== TRIM45 (E3 ubiquitin-protein ligase TRIM45), Homo sapiens ==

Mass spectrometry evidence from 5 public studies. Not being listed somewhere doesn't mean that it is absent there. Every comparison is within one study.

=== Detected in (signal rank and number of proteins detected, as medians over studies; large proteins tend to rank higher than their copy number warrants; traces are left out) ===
- HEK293 cells	no. 5700 of 8700 (1 study)
- MDA-MB-468 cells	no. 7300 of 11000 (1 study)

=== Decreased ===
- human HEK cells with inducible His-tagged SPG7 | doxycycline-induced SPG7 E409Q vs uninduced (DMSO) | 1.5× (n=5)
- H9 human embryonic stem cells differentiating into induced neurons by NGN2 induction | day 4 vs day 0 of neuronal differentiation | 1.4× (n=2)
- H9 human embryonic stem cells differentiating into induced neurons by NGN2 induction | day 6 vs day 0 of neuronal differentiation | 2× (n=2)
- H9 human embryonic stem cells differentiating into induced neurons by NGN2 induction | day 8 vs day 0 of neuronal differentiation | 4.1× (n=2)
- H9 human embryonic stem cells differentiating into induced neurons by NGN2 induction | day 10 vs day 0 of neuronal differentiation | 3.9× (n=2)
- H9 human embryonic stem cells differentiating into induced neurons by NGN2 induction | day 12 vs day 0 of neuronal differentiation | 4.5× (n=2)

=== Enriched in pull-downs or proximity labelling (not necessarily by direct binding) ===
- GFP-Trap pull-downs from human HEK293 cells overexpressing EGFP-tagged constructs | EGFP-MAST1 truncation mast27 pull-down vs EGFP alone | quantified only in MAST1 trunc 27 (n=3)
- GFP-Trap pull-downs from human HEK293 cells overexpressing EGFP-tagged constructs | EGFP-MAST1 truncation mast116 pull-down vs EGFP alone | quantified only in MAST1 trunc 116 (n=3)
- GFP-Trap pull-downs from human HEK293 cells overexpressing EGFP-tagged constructs | EGFP-MAST1 truncation mast168 pull-down vs EGFP alone | quantified only in MAST1 trunc 168 (n=3)
- anti-HA pull-downs from human HEK293T cells | HA-GABARAP-L2 S87/88A pull-down vs HA-only control | quantified only in S87/88A (n=3)